**Library-matched small molecules in stool from healthy human donors**

Stool from healthy people was extracted and profiled by untargeted reverse-phase liquid chromatography–tandem mass spectrometry in positive ionisation mode. Compounds were named by matching their fragmentation spectra against reference libraries. Such a list covers only the fraction of the stool metabolome that both ionises well under these conditions and has a library match.

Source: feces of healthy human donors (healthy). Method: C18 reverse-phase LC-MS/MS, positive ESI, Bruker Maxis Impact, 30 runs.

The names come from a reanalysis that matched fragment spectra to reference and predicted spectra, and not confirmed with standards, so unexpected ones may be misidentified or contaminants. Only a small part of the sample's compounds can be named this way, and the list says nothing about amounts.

  Phenylalanine: seen in 20 of 30 runs
  12-Ketolithocholic acid: seen in 12 of 30 runs
  Tetrahydroharman-3-carboxylic acid: seen in 10 of 30 runs
  Tryptophan: seen in 8 of 30 runs
  Tyrosine: seen in 5 of 30 runs
  Piperine: seen in 3 of 30 runs
  Phenylacetylglutamine: seen in 2 of 30 runs
  Urocanic acid: seen in 2 of 30 runs

The aromatic amino acids phenylalanine, tryptophan and tyrosine are identified, together with products of gut bacteria such as the secondary bile acid 12-ketolithocholic acid. Phenylacetylglutamine arises when bacterial phenylacetate from phenylalanine is conjugated to glutamine by the host. Piperine, the pungent alkaloid of black pepper, and tetrahydroharman-3-carboxylic acid, a beta-carboline found in cooked and fermented foods, most likely come from the diet.